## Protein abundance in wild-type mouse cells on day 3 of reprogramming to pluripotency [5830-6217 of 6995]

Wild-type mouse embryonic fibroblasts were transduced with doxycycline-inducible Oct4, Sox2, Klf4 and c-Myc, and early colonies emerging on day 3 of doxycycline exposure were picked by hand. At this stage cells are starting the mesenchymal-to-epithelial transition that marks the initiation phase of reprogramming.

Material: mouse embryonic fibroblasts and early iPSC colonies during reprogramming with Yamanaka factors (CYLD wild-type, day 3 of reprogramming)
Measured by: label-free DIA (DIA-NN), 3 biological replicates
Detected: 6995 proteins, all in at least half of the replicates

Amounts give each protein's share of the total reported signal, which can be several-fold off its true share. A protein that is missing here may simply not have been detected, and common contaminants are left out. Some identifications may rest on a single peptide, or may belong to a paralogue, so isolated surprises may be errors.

rank	symbol	description	share (ppm)
5830	Tmem184b	Transmembrane protein 184B	8.9
5831	Bub1	Mitotic checkpoint serine/threonine-protein kinase BUB1	8.8
5832	Tlk1	Serine/threonine-protein kinase tousled-like 1	8.8
5833	Usp38	Ubiquitin carboxyl-terminal hydrolase 38	8.8
5834	Nlrp14	NACHT, LRR and PYD domains-containing protein 14	8.8
5835	Ppp1r13l	RelA-associated inhibitor	8.8
5836	Znf592	Zinc finger protein 592	8.8
5837	Nrm	Nurim	8.8
5838	Tubgcp4	Gamma-tubulin complex component 4	8.8
5839	Dus4l	tRNA-dihydrouridine(20a/20b) synthase [NAD(P)+]-like	8.8
5840	Msantd2	Myb/SANT-like DNA-binding domain-containing protein 2	8.8
5841	Cox7c	Cytochrome c oxidase subunit 7C, mitochondrial	8.8
5842	Psen2	Presenilin-2	8.8
5843	Erich1	Glutamate-rich 1	8.8
5844	Plcb2	1-phosphatidylinositol 4,5-bisphosphate phosphodiesterase beta-2	8.7
5845	Ppp2r2b	Serine/threonine-protein phosphatase 2A 55 kDa regulatory subunit B beta isoform	8.7
5846	Txnrd2	Thioredoxin reductase 2, mitochondrial	8.7
5847	Alkbh8	tRNA (carboxymethyluridine(34)-5-O)-methyltransferase ALKBH8	8.7
5848	Slc38a2	Sodium-coupled neutral amino acid symporter 2	8.7
5849	Golm2	Protein GOLM2	8.7
5850	Lrba	Lipopolysaccharide-responsive and beige-like anchor protein	8.7
5851	Cbx8	Chromobox protein homolog 8	8.7
5852	Atp2b3	Calcium-transporting ATPase	8.7
5853	Clp1	Polyribonucleotide 5'-hydroxyl-kinase Clp1	8.7
5854	Bola3	BolA-like protein 3	8.7
5855	Ube2e3/Ube2e2	Ubiquitin-conjugating enzyme E2 E3	8.7
5856	Loxl2	Lysyl oxidase homolog 2	8.7
5857	Mettl9	Protein-L-histidine N-pros-methyltransferase	8.7
5858	Rab2b	Ras-related protein Rab-2B	8.7
5859	Cercam	Inactive glycosyltransferase 25 family member 3	8.7
5860	Dnmbp	Dynamin-binding protein	8.7
5861	Wipf2	WAS/WASL-interacting protein family member 2	8.7
5862	Dnajc16	DnaJ homolog subfamily C member 16	8.7
5863	Epn1	Epsin-1	8.6
5864	Brpf1	Peregrin	8.6
5865	Dhx57	Putative ATP-dependent RNA helicase DHX57	8.6
5866	R3hdm2	R3H domain-containing protein 2	8.6
5867	Ndufs5	NADH dehydrogenase [ubiquinone] iron-sulfur protein 5	8.6
5868	C1galt1c1	C1GALT1-specific chaperone 1	8.6
5869	Cracdl	Capping protein-inhibiting regulator of actin-like	8.6
5870	Yeats4	YEATS domain-containing protein 4	8.6
5871	Zmym5/Zmym2	Zinc finger MYM-type protein 5	8.6
5872	Il1rap	Interleukin-1 receptor accessory protein	8.6
5873	Gnptg	N-acetylglucosamine-1-phosphotransferase subunit gamma	8.6
5874	Irgm1	Immunity-related GTPase family M protein 1	8.6
5875	Lmod1	Leiomodin-1	8.6
5876	Ttyh2	Protein tweety homolog 2	8.6
5877	H2-Q7/H2-Q8/H2-Q9	H-2 class I histocompatibility antigen, Q7 alpha chain	8.6
5878	Mfsd2a	Sodium-dependent lysophosphatidylcholine symporter 1	8.6
5879	Bcas3	BCAS3 microtubule associated cell migration factor	8.6
5880	Kat2a	Histone acetyltransferase KAT2A	8.5
5881	Daam1	Disheveled-associated activator of morphogenesis 1	8.5
5882	Ptprm	Receptor-type tyrosine-protein phosphatase mu	8.5
5883	Carmil1	F-actin-uncapping protein LRRC16A	8.5
5884	Lpcat4	Lysophospholipid acyltransferase LPCAT4	8.5
5885	Trit1	tRNA dimethylallyltransferase	8.5
5886	Mt2	Metallothionein-2	8.5
5887	Kif3a/Kif3b	Kinesin-like protein KIF3A	8.5
5888	Cript	Cysteine-rich PDZ-binding protein	8.5
5889	Sc5d	Lathosterol oxidase	8.5
5890	Foxred1	FAD-dependent oxidoreductase domain-containing protein 1	8.5
5891	Cpt1c	Palmitoyl thioesterase CPT1C	8.5
5892	Dsn1	Kinetochore-associated protein DSN1 homolog	8.5
5893	Yju2b	Probable splicing factor YJU2B	8.5
5894	Spry4	Protein sprouty homolog 4	8.5
5895	Ccz1	Vacuolar fusion protein CCZ1 homolog	8.5
5896	Pomt1	Protein O-mannosyl-transferase 1	8.5
5897	Zdhhc17	Palmitoyltransferase ZDHHC17	8.4
5898	Taf1b	TATA box-binding protein-associated factor RNA polymerase I subunit B	8.4
5899	Rnf121	E3 ubiquitin ligase Rnf121	8.4
5900	Bnip2	BCL2/adenovirus E1B 19 kDa protein-interacting protein 2	8.4
5901	Ptgs2	Prostaglandin G/H synthase 2	8.4
5902	Itpripl2	Inositol 1,4,5-trisphosphate receptor-interacting protein-like 2	8.4
5903	Rsbn1	Lysine-specific demethylase 9	8.4
5904	Wdr47	WD repeat-containing protein 47	8.4
5905	AW551984	Expressed sequence AW551984	8.4
5906	Hcfc2	Host cell factor 2	8.4
5907	Cd34	Hematopoietic progenitor cell antigen CD34	8.4
5908	Gldc	Glycine dehydrogenase (decarboxylating), mitochondrial	8.4
5909	Cenph	Centromere protein H	8.4
5910	Tsc1	Hamartin	8.3
5911	Pias2	E3 SUMO-protein ligase PIAS2	8.3
5912	Znf800	Zinc finger protein 800	8.3
5913	Mcur1	Mitochondrial calcium uniporter regulator 1	8.3
5914	Slc29a3	Equilibrative nucleoside transporter 3	8.3
5915	Kmt2e/Map3k12	Inactive histone-lysine N-methyltransferase 2E	8.3
5916	Eps8l2	Epidermal growth factor receptor kinase substrate 8-like protein 2	8.3
5917	Dlg3	Disks large homolog 3	8.3
5918	Zgpat	Zinc finger CCCH-type with G patch domain-containing protein	8.3
5919	Esrp2	Epithelial splicing regulatory protein 2	8.3
5920	Prkab2	5'-AMP-activated protein kinase subunit beta-2	8.3
5921	Naa40	N-alpha-acetyltransferase 40	8.3
5922	Homer2	Homer protein homolog 2	8.3
5923	Syk	Tyrosine-protein kinase SYK	8.3
5924	Ap1s2	AP-1 complex subunit sigma-2	8.3
5925	Acap3	Arf-GAP with coiled-coil, ANK repeat and PH domain-containing protein	8.3
5926	Trpv4	Transient receptor potential cation channel subfamily V member 4	8.3
5927	Ftsj1	tRNA (cytidine(32)/guanosine(34)-2'-O)-methyltransferase	8.2
5928	Cyld	Ubiquitin carboxyl-terminal hydrolase CYLD	8.2
5929	Scfd2	Sec1 family domain-containing protein 2	8.2
5930	Tmem181a	Transmembrane protein 181A	8.2
5931	Irf6	Interferon regulatory factor 6	8.2
5932	Wtap	Pre-mRNA-splicing regulator WTAP	8.2
5933	Dolpp1	Dolichyldiphosphatase 1	8.2
5934	Galnt17	Polypeptide N-acetylgalactosaminyltransferase 17	8.2
5935	Nphp3	Nephrocystin-3	8.2
5936	Stat5b	Signal transducer and activator of transcription 5B	8.2
5937	Mageh1	Melanoma-associated antigen H1	8.2
5938	Rb1cc1	RB1-inducible coiled-coil protein 1	8.2
5939	Tcf3	Transcription factor E2-alpha	8.2
5940	Serpinb2	Plasminogen activator inhibitor 2, macrophage	8.2
5941	Rab6b	Ras-related protein Rab-6B	8.2
5942	Mrps18c	Small ribosomal subunit protein bS18m	8.2
5943	Cisd2	CDGSH iron-sulfur domain-containing protein 2	8.2
5944	Pros1	Vitamin K-dependent protein S	8.2
5945	Rnf43	E3 ubiquitin-protein ligase RNF43	8.2
5946	Ppfia3	Liprin-alpha-3	8.1
5947	Mib1	E3 ubiquitin-protein ligase MIB1	8.1
5948	Sbf1	Myotubularin-related protein 5	8.1
5949	Mmab	Corrinoid adenosyltransferase MMAB	8.1
5950	Mga	MAX gene-associated protein	8.1
5951	Nos1ap	Carboxyl-terminal PDZ ligand of neuronal nitric oxide synthase protein	8.1
5952	Wdr76	WD repeat-containing protein 76	8.1
5953	Arhgap31	Rho GTPase-activating protein 31	8.1
5954	Agpat2	1-acyl-sn-glycerol-3-phosphate acyltransferase beta	8.1
5955	Rxrb	Retinoic acid receptor RXR-beta	8.1
5956	Stambp	STAM-binding protein	8
5957	Rnf169	E3 ubiquitin-protein ligase RNF169	8
5958	Topors	E3 ubiquitin-protein ligase Topors	8
5959	Helz	Probable helicase with zinc finger domain	8
5960	Dpy30	Protein dpy-30 homolog	8
5961	Gorab	RAB6-interacting golgin	8
5962	Itpr2	Inositol 1,4,5-trisphosphate-gated calcium channel ITPR2	8
5963	Plekhg2	Pleckstrin homology domain-containing family G member 2	8
5964	Slc19a1	Reduced folate transporter	8
5965	Prorp	Mitochondrial ribonuclease P catalytic subunit	8
5966	Wdr73	Integrator complex assembly factor WDR73	8
5967	Arnt	Aryl hydrocarbon receptor nuclear translocator	8
5968	Ercc6	DNA excision repair protein ERCC-6	8
5969	Tada1	Transcriptional adapter 1	8
5970	Dpm3	Dolichol-phosphate mannosyltransferase subunit 3	7.9
5971	Ndufa11	NADH dehydrogenase [ubiquinone] 1 alpha subcomplex subunit 11	7.9
5972	Hdac10	Polyamine deacetylase HDAC10	7.9
5973	Armcx2	Armadillo repeat-containing X-linked protein 2	7.9
5974	Rtkn	Rhotekin	7.9
5975	Itfg2	KICSTOR complex protein ITFG2	7.9
5976	Ehbp1/Ehbp1l1	EH domain-binding protein 1	7.9
5977	Med19	Mediator of RNA polymerase II transcription subunit 19	7.9
5978	Synrg	Synergin gamma	7.9
5979	Ugt2b1	UDP-glucuronosyltransferase	7.8
5980	Ociad2	OCIA domain-containing protein 2	7.8
5981	Ggta1	N-acetyllactosaminide alpha-1,3-galactosyltransferase	7.8
5982	Dclk2	Serine/threonine-protein kinase DCLK2	7.8
5983	Retreg3	Reticulophagy regulator 3	7.8
5984	Lrp10	Low-density lipoprotein receptor-related protein 10	7.8
5985	Zfp64	Zinc finger protein 64	7.8
5986	Helq	Helicase POLQ-like	7.8
5987	Csnk1g1/Csnk1g2/Csnk1g3	Casein kinase I isoform gamma-1	7.8
5988	Alas1	5-aminolevulinate synthase, non-specific, mitochondrial	7.8
5989	Kif13a	Kinesin-like protein KIF13A	7.8
5990	Fgfr1	Fibroblast growth factor receptor 1	7.8
5991	Gga3	ADP-ribosylation factor-binding protein GGA3	7.8
5992	Il10rb	Interleukin-10 receptor subunit beta	7.8
5993	Mroh1	Maestro heat-like repeat-containing protein family member 1	7.8
5994	Gsdmd	Gasdermin-D	7.8
5995	Crybg3	Beta/gamma crystallin domain-containing protein 3	7.8
5996	Ncoa2	Nuclear receptor coactivator 2	7.8
5997	Tgfbrap1	Transforming growth factor-beta receptor-associated protein 1	7.8
5998	Xxylt1	Xyloside xylosyltransferase 1	7.8
5999	Sowahc	Ankyrin repeat domain-containing protein SOWAHC	7.7
6000	Edem3	ER degradation-enhancing alpha-mannosidase-like protein 3	7.7
6001	Ccdc90b	Coiled-coil domain-containing protein 90B, mitochondrial	7.7
6002	Gdap2	Ganglioside-induced differentiation-associated protein 2	7.7
6003	Ndufaf8	NADH dehydrogenase [ubiquinone] 1 alpha subcomplex assembly factor 8	7.7
6004	Nr1d2	Nuclear receptor subfamily 1 group D member 2	7.7
6005	Antxr2	Anthrax toxin receptor 2	7.7
6006	Fbxl6	F-box/LRR-repeat protein 6	7.7
6007	Zfand1	AN1-type zinc finger protein 1	7.7
6008	Pop5	Ribonuclease P/MRP protein subunit POP5	7.7
6009	Hyal2	Hyaluronidase-2	7.7
6010	Tlcd3a	TLC domain-containing protein 3A	7.7
6011	Tm2d2	TM2 domain-containing protein 2	7.7
6012	Zbtb7b	Zinc finger and BTB domain-containing protein 7B	7.7
6013	Polrmt	DNA-directed RNA polymerase, mitochondrial	7.7
6014	Magi1	Membrane-associated guanylate kinase, WW and PDZ domain-containing protein 1	7.7
6015	Ip6k1	Inositol hexakisphosphate kinase 1	7.7
6016	Fbxo38	F-box only protein 38	7.7
6017	Rnf7	RING-box protein 2	7.6
6018	Rab8b	Ras-related protein Rab-8B	7.6
6019	Dohh	Deoxyhypusine hydroxylase	7.6
6020	Wnt5a	Protein Wnt-5a	7.6
6021	Wdr89	WD repeat-containing protein 89	7.6
6022	Tmem168	Transmembrane protein 168	7.6
6023	Nrde2	Nuclear exosome regulator NRDE2	7.6
6024	Crat	Carnitine O-acetyltransferase	7.6
6025	Vcpkmt	Protein N-lysine methyltransferase METTL21D	7.6
6026	Taok2	Serine/threonine-protein kinase TAO2	7.6
6027	Rhbdf2	Inactive rhomboid protein 2	7.6
6028	Cd38	ADP-ribosyl cyclase/cyclic ADP-ribose hydrolase 1	7.6
6029	Acot2	Acyl-coenzyme A thioesterase 2, mitochondrial	7.6
6030	Ccnb2	G2/mitotic-specific cyclin-B2	7.6
6031	Esrp1/Esrp2	Epithelial splicing regulatory protein 1	7.6
6032	Mepce	7SK snRNA methylphosphate capping enzyme	7.6
6033	Abhd17b	Alpha/beta hydrolase domain-containing protein 17B	7.6
6034	Pomgnt2	Protein O-linked-mannose beta-1,4-N-acetylglucosaminyltransferase 2	7.5
6035	Scap	Sterol regulatory element-binding protein cleavage-activating protein	7.5
6036	Wdfy2	WD repeat and FYVE domain-containing protein 2	7.5
6037	Nf2	Merlin	7.5
6038	Arv1	Protein ARV1	7.5
6039	Atg16l1	Autophagy-related protein 16-1	7.5
6040	Hikeshi	Protein Hikeshi	7.5
6041	Abi3	ABI gene family member 3	7.5
6042	Fhip1b	FHF complex subunit HOOK-interacting protein 1B	7.5
6043	Zfp869	Zinc finger protein 869	7.5
6044	Cnnm4	Metal transporter CNNM4	7.5
6045	Pggt1b	Geranylgeranyl transferase type-1 subunit beta	7.5
6046	Arhgap42	Rho GTPase-activating protein 42	7.5
6047	Pus3	tRNA pseudouridine(38/39) synthase	7.5
6048	B3galnt2	UDP-GalNAc:beta-1,3-N-acetylgalactosaminyltransferase 2	7.5
6049	Znf219	Zinc finger protein 219	7.5
6050	Mlycd	Malonyl-CoA decarboxylase, mitochondrial	7.4
6051	Pask	PAS domain-containing serine/threonine-protein kinase	7.4
6052	Kif18b	Kinesin-like protein KIF18B	7.4
6053	Gm6401	Predicted gene 6401	7.4
6054	Nkap	NF-kappa-B-activating protein	7.4
6055	Ap4m1	AP-4 complex subunit mu-1	7.4
6056	Atp6v1f	V-type proton ATPase subunit F	7.4
6057	Matn2	Matrilin-2	7.4
6058	Pdzrn3	E3 ubiquitin-protein ligase PDZRN3	7.4
6059	Slc25a19	Mitochondrial thiamine pyrophosphate carrier	7.4
6060	Fuca1	Tissue alpha-L-fucosidase	7.4
6061	Rwdd4	RWD domain-containing protein 4	7.4
6062	Manbal	Protein MANBAL	7.4
6063	Rest	RE1-silencing transcription factor	7.4
6064	Zc3h7a	Zinc finger CCCH type-containing 7 A	7.3
6065	Prkcb	Protein kinase C beta type	7.3
6066	Atp5mc2	ATP synthase F(0) complex subunit C2, mitochondrial	7.3
6067	Znf131	Zinc finger protein 131	7.3
6068	B3galt6	Beta-1,3-galactosyltransferase 6	7.3
6069	Snca	Alpha-synuclein	7.3
6070	Kctd10	BTB/POZ domain-containing adapter for CUL3-mediated RhoA degradation protein 3	7.3
6071	Opa3	Optic atrophy 3 protein homolog	7.3
6072	Slc39a14	Metal cation symporter ZIP14	7.3
6073	Zrsr2	U2 small nuclear ribonucleoprotein auxiliary factor 35 kDa subunit-related protein 2	7.3
6074	Adnp2	Activity-dependent neuroprotector homeobox protein 2	7.3
6075	Pygo2	Pygopus 2	7.3
6076	Perp	p53 apoptosis effector related to PMP-22	7.3
6077	Nipa1	Magnesium transporter NIPA1	7.3
6078	Ext2	Exostosin-2	7.3
6079	Plxnb1	Plexin-B1	7.3
6080	Irak4	Interleukin-1 receptor-associated kinase 4	7.3
6081	Fbxl20	F-box/LRR-repeat protein 20	7.3
6082	Vamp4	Vesicle-associated membrane protein 4	7.3
6083	Gstz1	Maleylacetoacetate isomerase	7.3
6084	Tspan9	Tetraspanin-9	7.2
6085	Fgd3	FYVE, RhoGEF and PH domain-containing protein 3	7.2
6086	Col8a1	Collagen alpha-1(VIII) chain	7.2
6087	Map3k2	Mitogen-activated protein kinase kinase kinase 2	7.2
6088	Trmu	Mitochondrial tRNA-specific 2-thiouridylase 1	7.2
6089	Znf664/Znf235/Znf513/…	Zinc finger protein 664	7.2
6090	Ptn	Pleiotrophin	7.2
6091	Q91WE4	UPF0729 protein C18orf32 homolog	7.2
6092	Enpp1	Ectonucleotide pyrophosphatase/phosphodiesterase family member 1	7.2
6093	Ca12	Carbonic anhydrase 12	7.2
6094	Mex3b	RNA-binding protein MEX3B	7.2
6095	Klhl7	Kelch-like protein 7	7.2
6096	Slc5a6	Sodium-dependent multivitamin transporter	7.2
6097	Sgf29	SAGA-associated factor 29	7.2
6098	Tgfbr2	TGF-beta receptor type-2	7.2
6099	Nsd1	Histone-lysine N-methyltransferase, H3 lysine-36 specific	7.2
6100	Lyn	Tyrosine-protein kinase Lyn	7.2
6101	Zdhhc6	Palmitoyltransferase ZDHHC6	7.2
6102	Zmiz2	Zinc finger MIZ domain-containing protein 2	7.2
6103	Exd2	Exonuclease 3'-5' domain-containing protein 2	7.2
6104	Txndc15	Thioredoxin domain-containing protein 15	7.1
6105	Dcun1d3	DCN1-like protein 3	7.1
6106	Arhgap23	Rho GTPase-activating protein 23	7.1
6107	Jmjd1c	Probable JmjC domain-containing histone demethylation protein 2C	7.1
6108	Nudt8	Mitochondrial coenzyme A diphosphatase NUDT8	7.1
6109	Chchd6	MICOS complex subunit Mic25	7.1
6110	Mrs2	Magnesium transporter MRS2 homolog, mitochondrial	7.1
6111	Elovl4	Very long chain fatty acid elongase 4	7.1
6112	Rasa4	Ras GTPase-activating protein 4	7.1
6113	Ash1l	Histone-lysine N-methyltransferase ASH1L	7.1
6114	Ambra1	Activating molecule in BECN1-regulated autophagy protein 1	7.1
6115	Higd1a	HIG1 domain family member 1A, mitochondrial	7.1
6116	Rabif	Guanine nucleotide exchange factor MSS4	7.1
6117	Cd82	CD82 antigen	7.1
6118	Aagab	Alpha- and gamma-adaptin-binding protein p34	7.1
6119	Cep152	Centrosomal protein of 152 kDa	7
6120	Ephb2	Ephrin type-B receptor 2	7
6121	Tle1/Tle4	Transducin-like enhancer protein 1	7
6122	Auts2	Autism susceptibility gene 2 protein homolog	7
6123	Arid4a	AT-rich interactive domain-containing protein 4A	7
6124	Rapgef1	Rap guanine nucleotide exchange factor (GEF) 1	7
6125	Sytl1	Synaptotagmin-like protein 1	7
6126	Bcor	BCL-6 corepressor	7
6127	Slc30a6	Zinc transporter 6	7
6128	Tmem39b	Transmembrane protein 39B	7
6129	Col16a1	Collagen alpha-1(XVI) chain	7
6130	Fry	Protein furry homolog	7
6131	Tbc1d4	TBC1 domain family member 4	6.9
6132	Rtn4r	Reticulon-4 receptor	6.9
6133	Fez1	Fasciculation and elongation protein zeta-1	6.9
6134	Calcoco1	Calcium-binding and coiled-coil domain-containing protein 1	6.9
6135	Cd55	Complement decay-accelerating factor, GPI-anchored	6.9
6136	Cep85	Centrosomal protein of 85 kDa	6.9
6137	F2r	Proteinase-activated receptor 1	6.9
6138	Fanci	Fanconi anemia group I protein homolog	6.9
6139	Ints5	Integrator complex subunit 5	6.9
6140	Commd3	COMM domain-containing protein 3	6.9
6141	Tfeb	Transcription factor EB	6.9
6142	Ecm1	Extracellular matrix protein 1	6.9
6143	Lama5	Laminin subunit alpha-5	6.9
6144	Lsp1	Lymphocyte-specific protein 1	6.9
6145	Polr2i	DNA-directed RNA polymerase II subunit RPB9	6.9
6146	Kif21a	Kinesin-like protein KIF21A	6.9
6147	Rai1	Retinoic acid-induced protein 1	6.9
6148	Gpc6	Glypican-6	6.9
6149	Tada3	Transcriptional adapter 3	6.9
6150	Sec22a	Vesicle-trafficking protein SEC22a	6.9
6151	Qpctl	Glutaminyl-peptide cyclotransferase-like protein	6.8
6152	Trappc1	Trafficking protein particle complex subunit 1	6.8
6153	Dus1l	tRNA-dihydrouridine(16/17) synthase [NAD(P)(+)]-like	6.8
6154	Tapbp	Tapasin	6.8
6155	Aif1l	Allograft inflammatory factor 1-like	6.8
6156	Mnt	Max-binding protein MNT	6.8
6157	Klhl11	Kelch-like protein 11	6.8
6158	Psmc3ip	Homologous-pairing protein 2 homolog	6.8
6159	Gabpb2	GA-binding protein subunit beta-2	6.8
6160	Inava	Innate immunity activator protein	6.8
6161	Bet1	BET1 homolog	6.8
6162	Nrp1	Neuropilin-1	6.8
6163	Abhd10	Palmitoyl-protein thioesterase ABHD10, mitochondrial	6.8
6164	Mtg2	Mitochondrial ribosome-associated GTPase 2	6.8
6165	Pcdh10	Protocadherin 10	6.8
6166	Wdr59	GATOR2 complex protein WDR59	6.8
6167	Mcrs1	Microspherule protein 1	6.8
6168	F3	Tissue factor	6.8
6169	Sdc2	Syndecan-2	6.8
6170	Slc25a42	Mitochondrial coenzyme A transporter SLC25A42	6.8
6171	Dgkh	Diacylglycerol kinase eta	6.8
6172	Dsc2	Desmocollin-2	6.7
6173	Lypla2	Acyl-protein thioesterase 2	6.7
6174	Tomm40l	Mitochondrial import receptor subunit TOM40B	6.7
6175	Cenpf	Centromere protein F	6.7
6176	Mospd3	Motile sperm domain-containing protein 3	6.7
6177	Atg9a	Autophagy-related protein 9A	6.7
6178	Tsr2	Pre-rRNA-processing protein TSR2 homolog	6.7
6179	Sh3bp2	SH3 domain-binding protein 2	6.7
6180	Ssh1	Protein phosphatase Slingshot homolog 1	6.7
6181	Smco4	Single-pass membrane and coiled-coil domain-containing protein 4	6.7
6182	Lsr	Lipolysis-stimulated lipoprotein receptor	6.7
6183	Spats2l	SPATS2-like protein	6.7
6184	Mettl7a1	Methyltransferase-like 7A1	6.7
6185	Efemp2	EGF-containing fibulin-like extracellular matrix protein 2	6.7
6186	Foxk2	Forkhead box protein K2	6.6
6187	Elovl1	Very long chain fatty acid elongase 1	6.6
6188	Btbd1	BTB/POZ domain-containing protein 1	6.6
6189	Map4k3	Mitogen-activated protein kinase kinase kinase kinase 3	6.6
6190	Rnd3	Rho-related GTP-binding protein RhoE	6.6
6191	Scarf2	Scavenger receptor class F member 2	6.6
6192	Emilin1	EMILIN-1	6.6
6193	Mcrip1	Mapk-regulated corepressor-interacting protein 1	6.6
6194	Aar2	Protein AAR2 homolog	6.6
6195	Kbtbd11	Kelch repeat and BTB domain-containing protein 11	6.6
6196	Gon4l	GON-4-like protein	6.6
6197	Dgka	Diacylglycerol kinase alpha	6.6
6198	Tapt1	Transmembrane anterior posterior transformation protein 1	6.6
6199	Trappc12	Trafficking protein particle complex subunit 12	6.6
6200	Mxra8	Matrix remodeling-associated protein 8	6.5
6201	Spag5	Sperm-associated antigen 5	6.5
6202	Orc6	Origin recognition complex subunit 6	6.5
6203	Ttc17	Tetratricopeptide repeat protein 17	6.5
6204	Mybl2	Myb-related protein B	6.5
6205	Tdp2	Tyrosyl-DNA phosphodiesterase 2	6.5
6206	Arl6ip6	ADP-ribosylation factor-like protein 6-interacting protein 6	6.5
6207	Adgra2	Adhesion G protein-coupled receptor A2	6.5
6208	Steap3	Metalloreductase STEAP3	6.5
6209	Kidins220	Kinase D-interacting substrate 220	6.5
6210	Ptprk	Receptor-type tyrosine-protein phosphatase kappa	6.5
6211	Zfand6	AN1-type zinc finger protein 6	6.5
6212	Ccdc61	Centrosomal protein CCDC61	6.5
6213	Snx24	Sorting nexin-24	6.5
6214	Zfpm2	Zinc finger protein ZFPM2	6.5
6215	Gch1	GTP cyclohydrolase 1	6.5
6216	Nbr1	Next to BRCA1 gene 1 protein	6.5
6217	Znf428	Zinc finger protein 428	6.5